== Lyrm1 (LYR motif-containing protein 1), Rattus norvegicus ==

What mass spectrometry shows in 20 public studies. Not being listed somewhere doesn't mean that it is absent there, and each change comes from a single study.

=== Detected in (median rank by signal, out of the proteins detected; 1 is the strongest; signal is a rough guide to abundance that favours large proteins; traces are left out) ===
* spinal cord: #2200 of 5500 (2 studies, 1100 to 3300)
* heart left ventricle: #2100 of 3600 (2 studies, 1500 to 2600)
* heart: #2600 of 4600 (5 studies, 820 to 3600)
* left ventricle: #3200 of 5400 (1 study)
* atrial cardiomyocytes: #2900 of 4400 (1 study)
* right ventricle: #3300 of 5300 (1 study)
* medial prefrontal cortex: #3000 of 4500 (1 study)
* left atrium: #3700 of 5600 (1 study)
* kidney: #4400 of 7600 (2 studies, 3500 to 5300)
* neurointermediate lobe of pituitary: #4300 of 7300 (2 studies, 4200 to 4400)
* bone marrow mesenchymal stromal cells: #4400 of 7300 (1 study)
* hippocampus: #4800 of 8000 (3 studies, 2400 to 5500)
* INS-1E cells: #6500 of 10000 (1 study)